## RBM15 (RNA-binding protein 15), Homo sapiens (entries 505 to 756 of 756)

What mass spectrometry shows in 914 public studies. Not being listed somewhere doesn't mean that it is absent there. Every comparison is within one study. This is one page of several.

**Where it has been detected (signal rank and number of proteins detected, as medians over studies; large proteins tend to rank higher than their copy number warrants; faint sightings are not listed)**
pancreatic stroma; #2900 of 5300 (1 study)
mammary xenograft tumor (Homo sapiens with Mus musculus); #3600 of 8100 (1 study)
lung microvascular endothelial cells; #2700 of 4600 (1 study)
limbal epithelial stem cells; #2600 of 4100 (1 study)
H1299 cells; #3500 of 7300 (3 studies, 2300 to 4100)
KGN cells; #2400 of 3500 (1 study)
lung; #3800 of 8800 (3 studies, 2100 to 4000)
A549-ACE2 cells (Homo sapiens with Severe acute respiratory syndrome-related coronavirus); #3100 of 5700 (1 study)
JHOC-5 cells; #3400 of 6900 (2 studies, 3400 to 3500)
blood outgrowth endothelial cells; #3800 of 8300 (1 study)
MRC-5 cells; #3200 of 5900 (1 study)
N/TERT keratinocytes; #2900 of 4700 (1 study)
heart; #2700 of 4200 (1 study)
craniopharyngioma; #3000 of 5300 (1 study)
endothelial colony forming cells; #3900 of 8300 (1 study)
BJ-5ta cells; #3400 of 6400 (1 study)
blood neutrophils; #2900 of 4800 (2 studies, 2700 to 3200)
MUTZ-3 cells; #2800 of 4200 (1 study)
intestinal epithelial cell monolayers; #3200 of 5500 (1 study)
endothelial cells; #2800 of 4300 (1 study)
synovial membrane; #3600 of 7000 (1 study)
Panc-1 cells; #3500 of 6600 (5 studies, 1200 to 4600)
HPNE cells; #3000 of 4900 (1 study)
HCCLM3 cells; #3300 of 5800 (1 study)
liver metastasis; #3600 of 7000 (1 study)
stem cell-derived cardiomyocyte aggregates; #2700 of 4000 (1 study)
iPSC-derived dopaminergic neurons; #4100 of 8800 (1 study)
GAMG cells; #3700 of 7000 (2 studies, 3400 to 3900)
IGROV1 cells; #3200 of 5200 (1 study)
articular chondrocytes; #3700 of 7200 (1 study)
liver; #3200 of 5300 (5 studies, 2200 to 4800)
AC16 cells; #3600 of 6500 (2 studies, 3200 to 4000)
keratinocytes; #2900 of 4300 (3 studies, 2100 to 3000)
exocrine pancreas; #3400 of 5800 (2 studies, 3200 to 3700)
SK-MEL-239 cells; #3100 of 4700 (1 study)
pancreatic tumor; #4100 of 8200 (2 studies, 3600 to 4600)
OVSAHO cells; #3200 of 5000 (1 study)
KURAMOCHI cells; #3300 of 5100 (1 study)
transplanted colon organoids; #3100 of 4700 (1 study)
ovarian carcinoma; #3000 of 4400 (1 study)
brain; #3700 of 6300 (1 study)
cardiac organoids; #3400 of 5200 (2 studies, 2500 to 4300)
head and neck squamous cell carcinoma tumor; #4500 of 9200 (1 study)
BT40 cells; #3200 of 4600 (1 study)
tonsil; #3300 of 5000 (1 study)
gingival fibroblasts (Homo sapiens with Human alphaherpesvirus 1); #3400 of 5200 (1 study)
prefrontal cortex; #4400 of 8500 (1 study)
colorectal tumor; #4300 of 8000 (2 studies, 3800 to 4800)
umbilical vein endothelial cells; #3700 of 5900 (3 studies, 2900 to 3700)
jejunal enteroids; #3900 of 6700 (1 study)
microglia; #4100 of 7200 (1 study)
ES-2 cells; #3400 of 4800 (1 study)
placenta barrier model; #4100 of 7000 (1 study)
IMR-90 cells; #4300 of 7500 (1 study)
CaOV3 cells; #3500 of 5000 (1 study)
kidney cortex; #4000 of 6200 (1 study)
organotypic epidermis; #4100 of 6700 (1 study)
colon goblet cells; #4200 of 6800 (1 study)
jejunal enterocytes; #4000 of 6200 (1 study)
jejunal mucosa; #4500 of 6400 (1 study)

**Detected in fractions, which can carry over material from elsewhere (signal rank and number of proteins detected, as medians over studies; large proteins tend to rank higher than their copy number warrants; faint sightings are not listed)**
U2OS cells, nucleus; #150 of 3100 (1 study)
REH cells, nucleus; #100 of 1400 (1 study)
HEK293 cells, polysome fractions 11-20; #220 of 2300 (1 study)
Huh7 cells, nucleus; #350 of 4200 (1 study)
HAP1 cells, nucleus; #290 of 2400 (1 study)
Jurkat cells, nucleus; #280 of 1900 (1 study)
RPE1 cells, chromatin; #450 of 4600 (1 study)
H1299 cells, nuclear inclusions; #420 of 3300 (1 study)
HEK293F cells, nucleus; #520 of 5100 (1 study)
U2OS cells, chromatin; #470 of 3600 (2 studies, 270 to 670)
HEK293 cells, Sarkosyl-soluble fraction; #480 of 3300 (1 study)
fibroblasts, nucleus (Homo sapiens with Murine respirovirus); #760 of 6600 (1 study)
HEK293 cells, polysome fractions 9-10; #510 of 2900 (1 study)
SiHa cells, cytoplasm; #470 of 2200 (1 study)
fibroblasts, nucleus; #870 of 6600 (1 study)
KBM-7 cells, chromatin; #620 of 3200 (1 study)
AMO-1 cells, cell surface; #620 of 3000 (2 studies, 520 to 730)
HEK293 cells, nucleoplasm; #680 of 3400 (1 study)
naive pluripotent stem cells, chromatin; #910 of 5600 (1 study)
HEK293 cells, chromatin; #820 of 4500 (1 study)
SU-DHL-5 cells, chromatin; #740 of 3400 (1 study)
HCT116 cells, nucleus; #870 of 3700 (2 studies, 390 to 1400)
ARH-77 cells, cell surface; #730 of 2500 (1 study)
MDA-MB-231 cells, nucleus; #1200 of 4600 (1 study)
engineered vascular tissue, ECM-enriched extract (guanidine); #1600 of 7800 (1 study)
K562 cells, NP-40-soluble fraction; #1400 of 5400 (1 study)
HEK293T cells, microsomes; #1600 of 6400 (1 study)

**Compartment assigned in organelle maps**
nucleus; U2OS cells, NCI-H1568 cells, NCI-H1975 cells, NCI-H2009 cells, Flp-In 293 cells, liver, HEK293 cells, SGBS adipocytes, SGBS preadipocytes, THP-1 cells, iNeurons, CFBE41o- cells

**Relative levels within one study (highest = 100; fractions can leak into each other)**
KYSE-270 cells 100, SU.86.86 cells 77, COR-L24 cells 50, TT cells 50
induced pluripotent stem cells 100, iPSC-derived endothelial cells 29, HUVEC 22
HEK293T cells 100, HCT116 cells 84, U2OS cells 78, RPE1 cells 57
Hep3B cells 100, HuH-6 cells 99, HepG2 cells 80, SNU-182 cells 72, down to SNU-387 cells 45
PANC-1 cells 100, Panc 10.05 cells 67, MIA PaCa-2 cells 62, SW1990 cells 56, down to AsPC-1 cells 35
PH5CM-LTb1 cells 100, Hep3B cells 94, Huh-6 cells 93, PH5CH-LTm cells 88, down to SNU-387 cells 41
fractions of neural stem cells: nucleus 100, whole 26, cytosol 24

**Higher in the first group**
BT-549 triple-negative breast cancer cells vs non-tumorigenic MCF-10A cells, in human BT-549 breast cancer cells vs human MCF-10A breast epithelial cells: 2.1x (n=9)
cysteine vs untreated, in human cultured cells: 1.6x (n=3)
heat shock vs control, in crude chromatin fraction of human HEK293 cells: 2.7x (n=3)
heat shock followed by recovery vs control, in crude chromatin fraction of human HEK293 cells: 2.2x (n=3)
MLN4924 vs DMSO in complete medium, in human HEK293T cells: 1.5x (n=4)
HCMV infection (72 h) vs mock, in wild-type cells, in human HFF-1 foreskin fibroblasts: 1.6x (n=4)
HCMV infection (72 h) vs mock, in ZAP knockout cells, in human HFF-1 foreskin fibroblasts: 1.7x (n=4)
narciclasine (24 h) vs DMSO, in human HMC3 microglial cells: 1.6x (n=3)
50 µM mitragynine (24 h) vs DMSO vehicle, in human HT-29 colorectal adenocarcinoma cells: 1.9x (n=5)
iPSC 201B7 vs parental dermal fibroblasts, in human induced pluripotent stem cells 201B7 vs human dermal fibroblasts HDF1388 in culture: 2.7x (n=3)
day 5 vs day 0 of doxycycline-induced NGN3 differentiation, in human NGN3-inducible iPSC-derived neurons (NGN3m line) differentiated in culture: 1.7x (n=3)
day 7 of differentiation vs day 0 iPSCs, in human Ff-I01 iPSCs differentiated into hepatocyte-like cells in 2D culture: 2.1x (n=3)
day 9 of differentiation vs day 0 iPSCs, in human Ff-I01 iPSCs differentiated into hepatocyte-like cells in 2D culture: 1.8x (n=3)
day 11 of differentiation vs day 0 iPSCs, in human Ff-I01 iPSCs differentiated into hepatocyte-like cells in 2D culture: 1.7x (n=3)
day 13 of differentiation vs day 0 iPSCs, in human Ff-I01 iPSCs differentiated into hepatocyte-like cells in 2D culture: 1.6x (n=3)
day 17 of differentiation vs day 0 iPSCs, in human Ff-I01 iPSCs differentiated into hepatocyte-like cells in 2D culture: 1.6x (n=2)
differentiation day 1 (24 h) vs proliferating myoblasts (day -1), in immortalized human KM155C25 skeletal muscle satellite cells: 1.3x (n=3)
hepatocellular carcinoma tumor vs adjacent non-tumor tissue, in liver tissue from patients with hepatocellular carcinoma: 1.8x (n=124)
CREB knockdown vs control, in human neuroblastoma cells: 3.2x (n=3)
palbociclib alone (enlarged) vs palbociclib plus Torin1 for 6 days, in human RPE1 cells arrested in G1 with palbociclib: 1.6x (n=3)
oxaliplatin vs untreated, both with scramble siRNA, in human SW620 colorectal cancer cells: 3.2x (n=3)
oxaliplatin vs untreated, both with OGT knockdown, in human SW620 colorectal cancer cells: 6.7x (n=3)
Sertoli cell only syndrome vs obstructive azoospermia with normal spermatogenesis, in formalin-fixed paraffin-embedded testis biopsies from men with azoospermia: 2.9x (n=9)

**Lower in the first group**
22Rv1 prostate cancer cells vs benign RWPE-1 cells, both in MEM, in human 22Rv1 prostate cancer cells vs human RWPE-1 benign prostate epithelial cells: 1.7x (n=3)
day 70 vs day 0 of differentiation, in human cerebral organoids derived from stem cells: 1.4x (n=4)
day 120 vs day 0 of differentiation, in human cerebral organoids derived from stem cells: 1.4x (n=4)
96 h after BCR stimulation vs before stimulation, in primary chronic lymphocytic leukemia B cells from peripheral blood of patients, cultured ex vivo: 1.8x (n=6)
cortical organoids (IDMA medium) vs undifferentiated iPSCs, in 10-week cortical organoids differentiated from human induced pluripotent stem cells vs human induced pluripotent stem cells (UCLiOO017-A-1 line): 1.7x (n=3)
cortical organoids (BrainPhys medium) vs undifferentiated iPSCs, in 10-week cortical organoids differentiated from human induced pluripotent stem cells vs human induced pluripotent stem cells (UCLiOO017-A-1 line): 2.2x (n=3)
cysteine-free medium vs complete medium (24 h), in human HEK293T cells: 1.9x (n=4)
day 12 of HC3X differentiation vs day 0 undifferentiated, in human induced pluripotent stem cells undergoing hepatogenic differentiation: 1.8x (n=4)
ionizing radiation-induced senescence vs proliferating cells, in human hTERT RPE-1 retinal pigment epithelial cells: 1.8x (n=4)
Zika virus infection vs mock, in empty-vector control cells, in human Huh7.5 hepatoma cells transduced with lentivirus: 2x (n=4)
day 8 vs day 0 of neuronal differentiation, in H9 human embryonic stem cells differentiating into induced neurons by NGN2 induction: 1.4x (n=2)
day 10 vs day 0 of neuronal differentiation, in H9 human embryonic stem cells differentiating into induced neurons by NGN2 induction: 1.4x (n=2)
day 40 neurons vs undifferentiated iPSCs, in human iPSC-derived NGN2-induced glial-free excitatory neurons (igNeurons) differentiated from iPSCs: 4.7x (n=3)
day 60 vs day 5 of maturation, cTnC D65A mutant, in human iPSC-derived cardiomyocytes: 4.3x (n=3)
iPSC-derived endothelial cells (day 21) vs undifferentiated iPSCs, in human iPSC-derived endothelial cells vs human induced pluripotent stem cells: 2.7x (n=3)
day 28 of neuronal differentiation vs undifferentiated iPSCs, in human KOLF2.1J iPSCs differentiated into neurons in culture: 1.7x (n=5)
heat shock (0 h recovery) vs mock shock, in NP-40-soluble proteins of human K562 cells: 2.1x (n=3)
heat shock (1 h recovery) vs mock shock, in NP-40-soluble proteins of human K562 cells: 1.8x (n=3)
heat shock (2 h recovery) vs mock shock, in NP-40-soluble proteins of human K562 cells: 1.8x (n=3)
heat shock (3 h recovery) vs mock shock, in NP-40-soluble proteins of human K562 cells: 1.8x (n=3)
MYLIP knockdown vs non-targeting control, in lysosomes isolated by Lyso-IP from human K562 CRISPRi cells (total lysosomal extract): 1.6x (n=3)
ATP6V1E1 knockdown vs non-targeting control, in lysosomes isolated by Lyso-IP from human K562 CRISPRi cells (total lysosomal extract): 2.5x (n=3)
day 34 vs day 22 of differentiation, in kidney organoids differentiated from human induced pluripotent stem cells: 1.8x (n=3)
M2 macrophages vs monocytes, in monocyte-derived myeloid cells from healthy human blood donors vs monocytes from healthy human blood donors: 1.8x (n=3)
NEDD4 siRNA knockdown vs control siRNA, in human MDA-MB-231 breast cancer cells: 1.6x (n=3)
palbociclib (7 days) vs DMSO, in serum-containing medium, in human MDA-MB-231 breast cancer cells: 1.5x (n=2)
palbociclib (7 days) vs DMSO, serum-free medium for the last 24 h, in human MDA-MB-231 breast cancer cells: 1.5x (n=3)
radioresistant vs parental (radiosensitive), in human MDA-MB-231 triple-negative breast cancer cells: 2x (n=3)
day 10 vs day 1 of differentiation, without IGF1, in primary human myotubes differentiated in culture from skeletal muscle myoblasts in serum-free medium: 1.9x (n=4)
TGF-beta (24 h) vs unstimulated, in human NCI-H1975 lung carcinoma cells: 1.9x (n=3)
PC3 prostate cancer cells vs benign RWPE-1 cells, both in MEM, in human PC3 prostate cancer cells vs human RWPE-1 benign prostate epithelial cells: 1.8x (n=3)
day 18 vs day 0 of neuronal induction, 2D culture, in human ReNcell neural stem cells differentiated into neurons: 1.3x (n=2)
aging vs control, in human WI-38 fibroblast cells: 1.6x

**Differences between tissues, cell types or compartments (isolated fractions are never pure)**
nucleus vs cytosol, resting cells, in Homo sapiens CD4+ T cells: 9x higher (n=3)
nucleus vs cytoplasm in mock-infected cells, in Homo sapiens cultured cells: 93x higher (n=4)
fibroblasts vs iPSCs, in Homo sapiens: 1.4x lower (n=3)
foreskin fibroblasts vs H9 embryonic stem cells, in Homo sapiens: 1.6x lower (n=3)
foreskin fibroblasts vs HS980 embryonic stem cells, in Homo sapiens: 1.5x lower (n=3)
nuclear vs cytoplasmic fraction, mock-infected, in Homo sapiens foreskin fibroblasts: 5.2x higher (n=3)
nuclear fraction vs cytoplasmic fraction, in Homo sapiens HEK293F cells: 24x higher (n=4)
HUVECs vs iPSCs, in Homo sapiens: 4.2x lower (n=3)
hiPS cells vs HEK293 cells, both carrying inducible KRAB-dCas9, in Homo sapiens: 2.7x lower (n=3)
neurites vs somata, wild-type ZNF804A, in Homo sapiens iPSC-derived cortical neurons: 3.2x lower (n=5)
CD44-negative GLAST-negative oligodendrocyte-like cells vs CD44-positive GLAST-positive astrocyte-like cells, in sorted cells of the IDH1-mutant astrocytoma-derived line LGG275 after growth factor withdrawal: 1.6x higher (n=3)
nucleus vs whole cell input, in human neural stem cells: 3.5x higher (n=4)
nucleus vs cytosol, in human neural stem cells: 4.1x higher (n=4)
RKO cells vs iPSCs, in Homo sapiens: 1.4x higher (n=3)

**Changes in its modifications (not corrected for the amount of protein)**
K762 acetylation (Q96T37): MS-275 (3 µM, 6 h) vs untreated, in human HAP1 cells: 1.4x higher (n=3)
K762 acetylation (Q96T37): MS-275 (3 µM, 24 h) vs untreated, in human HAP1 cells: 1.7x higher (n=3)
K762 acetylation (Q96T37): HDAC3 knockout with catalytically inactive HDAC3 vs wild type, in human HAP1 cells: 1.6x higher (n=3)
S109 phosphorylation (Q96T37): USP7 inhibitor (2 h) vs untreated, in human retinal pigment epithelial cells: 2x lower (n=3)
S109 phosphorylation (Q96T37): USP7 inhibitor (4 h) vs untreated, in human retinal pigment epithelial cells: 2.6x lower (n=2)
S109 phosphorylation (Q96T37): okadaic acid vs untreated, in human retinal pigment epithelial cells: 1.5x lower (n=3)
S125 phosphorylation (Q96T37): cisplatin for 24 h vs untreated, V5-CT45 cells, in human OVCAR5 ovarian cancer cells: 1.9x higher (n=4)
S125 phosphorylation (Q96T37): okadaic acid vs untreated, in human retinal pigment epithelial cells: 2.9x higher (n=3)
S127 phosphorylation (Q96T37): 30 min anti-IgM stimulation vs unstimulated, both with DMSO solvent, in human BL-2 Burkitt lymphoma cells: 1.8x lower (n=2)
S128 phosphorylation (Q96T37): hypoxia and glucose deprivation vs normoxia and glucose-replete, in human 5637 bladder cancer cells: 1.6x lower (n=3)
S128 phosphorylation (Q96T37): vvDD-IL2 vaccinia virus infection vs mock, in human PANC-1 pancreatic carcinoma cells: 1.3x higher (n=4)
S128 phosphorylation (Q96T37): okadaic acid vs untreated, in human retinal pigment epithelial cells: 1.7x higher (n=3)
S212 phosphorylation (Q96T37): 10% serum (10 min) vs untreated, in human ML-1 cells: 2.1x lower (n=4)
S253 phosphorylation (Q96T37): Salmonella infection (30 min) vs uninfected, in human HCT116 cells: 1.7x higher (n=3)
S253 phosphorylation (Q96T37): Salmonella infection (2 h) vs uninfected, in human HCT116 cells: 1.8x higher (n=3)
S257 phosphorylation (Q96T37): RICTOR shRNA vs scrambled shRNA, both not irradiated, in human ACHN kidney cancer cells with RICTOR shRNA vs human ACHN kidney cancer cells with scrambled shRNA: 4.8x higher (n=4)
S257 phosphorylation (Q96T37): 2 µM rosiglitazone vs solvent control, in differentiated human SGBS adipocytes at day 12: 2.7x lower (n=4)
S257 and/or S259 phosphorylation (Q96T37): cisplatin for 24 h vs untreated, V5 control cells, in human OVCAR5 ovarian cancer cells: 4.9x higher (n=4)
S257 and/or S259 phosphorylation (Q96T37): cisplatin for 24 h vs untreated, V5-CT45 cells, in human OVCAR5 ovarian cancer cells: 4.8x higher (n=4)
S257 and/or S259 phosphorylation (Q96T37): LB-100 (4 µM, 12 h) vs untreated, in human SW-480 colorectal adenocarcinoma cells: 1.6x lower (n=4)
S259 phosphorylation (Q96T37): 2 µM rosiglitazone vs solvent control, in differentiated human SGBS adipocytes at day 12: 2.2x lower (n=4)
S259 phosphorylation (Q96T37): MRTX1257 (72 h) vs DMSO, in human SW837 colorectal cancer cells: 2.1x higher (n=4)
S292 phosphorylation (Q96T37): Salmonella infection (30 min) vs uninfected, in human HCT116 cells: 1.7x lower (n=3)
S292 phosphorylation (Q96T37): cisplatin for 24 h vs untreated, V5 control cells, in human OVCAR5 ovarian cancer cells: 2.1x higher (n=4)
S292 phosphorylation (Q96T37): cisplatin for 24 h vs untreated, V5-CT45 cells, in human OVCAR5 ovarian cancer cells: 2x higher (n=4)
S294 phosphorylation (Q96T37): cisplatin for 24 h vs untreated, V5-CT45 cells, in human OVCAR5 ovarian cancer cells: 1.6x lower (n=4)
S294 phosphorylation (Q96T37): USP7 inhibitor (4 h) vs untreated, in human retinal pigment epithelial cells: 1.4x lower (n=2)
S294 phosphorylation (Q96T37): okadaic acid vs untreated, in human retinal pigment epithelial cells: 1.5x lower (n=3)
S294 phosphorylation (Q96T37): kinase-dead DYRK1A(K188R)-SFB vs wild-type DYRK1A-SFB overexpression, in human RPE-1 retinal pigment epithelial cells: 1.4x lower (n=4)
S294 phosphorylation (Q96T37): 2 µM rosiglitazone vs solvent control, in differentiated human SGBS adipocytes at day 12: 3.1x higher (n=4)
S294 phosphorylation (Q96T37): differentiated adipocytes (solvent) vs preadipocytes, in differentiated human SGBS adipocytes at day 12 vs human SGBS preadipocytes: 120x lower (n=4)
S58 phosphorylation (Q96T37): Prostetin (250 nM, 1 h) vs DMSO, both stimulated with bFGF, in human D425 medulloblastoma cells: 1.6x lower (n=3)
S613 phosphorylation (Q96T37): DYRK1A(WT)-SFB overexpression vs parental, in human RPE-1 retinal pigment epithelial cells: 1.8x lower (n=4)
S613 phosphorylation (Q96T37): kinase-dead DYRK1A(K188R)-SFB vs wild-type DYRK1A-SFB overexpression, in human RPE-1 retinal pigment epithelial cells: 1.5x higher (n=4)
S622 phosphorylation (Q96T37): FGF4 (1 h) vs untreated, in human MCF-7 breast cancer cells: 2.7x higher (n=3)
S622 phosphorylation (Q96T37): vvDD-IL2 vaccinia virus infection vs mock, in human PANC-1 pancreatic carcinoma cells: 1.3x higher (n=4)
S622 phosphorylation (Q96T37): 4 days vs 0 min of differentiation, in human pluripotent stem cells differentiating into cerebral organoids: 1.4x higher (n=4)
S622 phosphorylation (Q96T37): 8 days vs 0 min of differentiation, in human pluripotent stem cells differentiating into cerebral organoids: 1.4x higher (n=4)
S622 phosphorylation (Q96T37): LB-100 (4 µM, 12 h) vs untreated, in human SW-480 colorectal adenocarcinoma cells: 1.7x lower (n=4)
S64 phosphorylation (Q96T37): 8 days vs 0 min of differentiation, in human pluripotent stem cells differentiating into cerebral organoids: 1.4x lower (n=4)
S648 phosphorylation (Q96T37): 10% serum (10 min) vs untreated, in human HaCaT cells: 77x lower (n=4)
S656 phosphorylation (Q96T37): cardiac progenitor cell EVs (30 min) vs PBS, in human HMEC-1 microvascular endothelial cells: 1.5x higher (n=3)
S656 phosphorylation (Q96T37): USP7 inhibitor (4 h) vs untreated, in human retinal pigment epithelial cells: 1.3x lower (n=2)
S656 phosphorylation (Q96T37): okadaic acid vs untreated, in human retinal pigment epithelial cells: 1.5x lower (n=3)
S659 phosphorylation (Q96T37): CT45 siRNA vs control siRNA, untreated, in human 59M ovarian cancer cells: 2.6x higher (n=4)
S659 phosphorylation (Q96T37): LB-100 (4 µM, 12 h) vs untreated, in human SW-480 colorectal adenocarcinoma cells: 1.6x lower (n=4)
S670 phosphorylation (Q96T37): activation for 6 h vs unstimulated, in human Jurkat T cells: 1.7x higher (n=3)
S670 phosphorylation (Q96T37): MRTX1257 (24 h) vs DMSO, in human MIA PaCa-2 pancreatic cancer cells: 1.6x higher (n=4)
S670 phosphorylation (Q96T37): cisplatin for 24 h vs untreated, V5 control cells, in human OVCAR5 ovarian cancer cells: 3.4x higher (n=4)
S670 phosphorylation (Q96T37): DYRK1A(WT)-SFB overexpression vs parental, in human RPE-1 retinal pigment epithelial cells: 1.4x higher (n=4)
S670 phosphorylation (Q96T37): kinase-dead DYRK1A(K188R)-SFB vs wild-type DYRK1A-SFB overexpression, in human RPE-1 retinal pigment epithelial cells: 1.3x lower (n=4)
S670 phosphorylation (Q96T37): LB-100 (4 µM, 12 h) vs untreated, in human SW-480 colorectal adenocarcinoma cells: 1.5x lower (n=4)
S670 phosphorylation (Q96T37): MRTX1257 (72 h) vs DMSO, in human SW837 colorectal cancer cells: 1.8x higher (n=4)
S670 and/or S674 phosphorylation (Q96T37): 10% serum (10 min) vs untreated, in human DLD-1 cells: 1.5x lower (n=4)
S670 and/or S674 phosphorylation (Q96T37): calcium ionophore-derived EVs (30 min) vs PBS, in human HMEC-1 microvascular endothelial cells: 1.7x lower (n=3)
S674 phosphorylation (Q96T37): cisplatin for 24 h vs untreated, V5 control cells, in human OVCAR5 ovarian cancer cells: 3.1x higher (n=4)
S674 phosphorylation (Q96T37): MRTX1257 (72 h) vs DMSO, in human SW837 colorectal cancer cells: 2.1x higher (n=4)
S678 phosphorylation (Q96T37): LB-100 (4 µM, 12 h) vs untreated, in human SW-480 colorectal adenocarcinoma cells: 1.6x lower (n=4)
S680 phosphorylation (Q96T37): SP600125 (10 µM, 48 h) vs DMSO, in human U2OS cells: 1.8x lower (n=3)
S686 phosphorylation (Q96T37): okadaic acid vs untreated, in human retinal pigment epithelial cells: 2.4x higher (n=3)
S708 phosphorylation (Q96T37): vvDD-IL2 vaccinia virus infection vs mock, in human PANC-1 pancreatic carcinoma cells: 1.4x higher (n=4)
S722 phosphorylation (Q96T37): 30 min anti-IgM stimulation vs unstimulated, both with DMSO solvent, in human BL-2 Burkitt lymphoma cells: 1.9x higher (n=2)
S722 phosphorylation (Q96T37): vvDD-IL2 vaccinia virus infection vs mock, in human PANC-1 pancreatic carcinoma cells: 1.7x higher (n=4)
S722 phosphorylation (Q96T37): USP7 inhibitor (2 h) vs untreated, in human retinal pigment epithelial cells: 1.7x higher (n=3)
S722 phosphorylation (Q96T37): USP7 inhibitor (4 h) vs untreated, in human retinal pigment epithelial cells: 1.8x higher (n=2)
S722 phosphorylation (Q96T37): okadaic acid vs untreated, in human retinal pigment epithelial cells: 1.7x higher (n=3)
S722 and/or S724 phosphorylation (Q96T37): doxycycline-induced KRAS G12D vs vehicle, in human iPSC-derived alveolar epithelial type 2 cells carrying doxycycline-inducible KRAS G12D: 1.3x higher (n=4)
S724 phosphorylation (Q96T37): MRTX1257 (24 h) vs DMSO, in human MIA PaCa-2 pancreatic cancer cells: 1.8x higher (n=4)
S724 phosphorylation (Q96T37): USP7 inhibitor (2 h) vs untreated, in human retinal pigment epithelial cells: 2.2x lower (n=3)
S724 phosphorylation (Q96T37): USP7 inhibitor (4 h) vs untreated, in human retinal pigment epithelial cells: 3.3x lower (n=2)
S724 phosphorylation (Q96T37): okadaic acid vs untreated, in human retinal pigment epithelial cells: 13x lower (n=3)
S724 phosphorylation (Q96T37): kinase-dead DYRK1A(K188R)-SFB vs wild-type DYRK1A-SFB overexpression, in human RPE-1 retinal pigment epithelial cells: 1.6x lower (n=4)
S724 phosphorylation (Q96T37): 4 days vs 0 min of differentiation, in human pluripotent stem cells differentiating into cerebral organoids: 1.3x higher (n=4)
S741 phosphorylation (Q96T37): MRTX1257 (24 h) vs DMSO, in human NCI-H358 lung cancer cells: 1.4x lower (n=4)
S741 phosphorylation (Q96T37): MRTX1257 (24 h) vs DMSO, in human MIA PaCa-2 pancreatic cancer cells: 1.6x lower (n=4)
S741 phosphorylation (Q96T37): copanlisib plus subasumstat (24 h) vs vehicle control (24 h), in human pancreatic ductal adenocarcinoma cells: 1.7x lower (n=3)
S765 phosphorylation (Q96T37): MRTX1257 (24 h) vs DMSO, in human MIA PaCa-2 pancreatic cancer cells: 1.6x lower (n=4)
S765 phosphorylation (Q96T37): 4 days vs 0 min of differentiation, in human pluripotent stem cells differentiating into cerebral organoids: 1.6x lower (n=4)
S765 phosphorylation (Q96T37): 8 days vs 0 min of differentiation, in human pluripotent stem cells differentiating into cerebral organoids: 1.8x lower (n=4)
S781 phosphorylation (Q96T37): copanlisib plus subasumstat (24 h) vs vehicle control (24 h), in human pancreatic ductal adenocarcinoma cells: 2.2x higher (n=3)
S781 phosphorylation (Q96T37): DYRK1B-SFB overexpression (doxycycline, 36 h) vs DYRK1B control line, in human RPE1 epithelial cells: 1.6x lower (n=2)
S781 phosphorylation (Q96T37): DYRK1A(WT)-SFB overexpression vs parental, in human RPE-1 retinal pigment epithelial cells: 1.8x higher (n=4)
S781 phosphorylation (Q96T37): kinase-dead DYRK1A(K188R)-SFB vs wild-type DYRK1A-SFB overexpression, in human RPE-1 retinal pigment epithelial cells: 1.6x lower (n=4)
S873 phosphorylation (Q96T37): 10% serum (10 min) vs untreated, in human cardiac myocytes (HCM) in culture: 3.3x higher (n=4)
S90 phosphorylation (Q96T37): vvDD-IL2 vaccinia virus infection vs mock, in human PANC-1 pancreatic carcinoma cells: 2x higher (n=4)
T568 phosphorylation (Q96T37): kinase-dead DYRK1A(K188R)-SFB vs wild-type DYRK1A-SFB overexpression, in human RPE-1 retinal pigment epithelial cells: 1.4x lower (n=4)
Y336 tyrosine phosphorylation (Q96T37): CSK inhibitor (120 min) vs DMSO, in human DOHH2 B-cell lymphoma cells: 2.2x lower (n=3)